== SEC16B Protein transport protein SEC16B homolog in Arabidopsis thaliana ==

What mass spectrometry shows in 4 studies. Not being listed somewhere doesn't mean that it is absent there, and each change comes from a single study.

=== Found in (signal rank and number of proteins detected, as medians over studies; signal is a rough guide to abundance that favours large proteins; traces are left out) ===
* whole plant  no. 4400 of 10000 (1 study)

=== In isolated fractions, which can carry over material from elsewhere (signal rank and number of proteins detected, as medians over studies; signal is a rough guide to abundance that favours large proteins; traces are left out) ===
* cultured cells, clathrin-coated vesicles  no. 280 of 3400 (1 study)

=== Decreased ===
* carbon starvation vs control with carbon — Arabidopsis thaliana Col-0 plants — quantified only in control (n=4)
* carbon starvation vs control with carbon, in atg5 knockout — Arabidopsis thaliana plants — quantified only in atg5 control (n=4)
* carbon starvation vs control with carbon, in atg7 knockout — Arabidopsis thaliana plants — quantified only in atg7 control (n=4)

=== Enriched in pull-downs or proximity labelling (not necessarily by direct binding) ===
* PNET1-TurboID pull-down vs wild type — streptavidin pull-downs of biotinylated proteins from 4-day-old Arabidopsis thaliana seedlings — quantified only in PNET1-TurboID (n=2)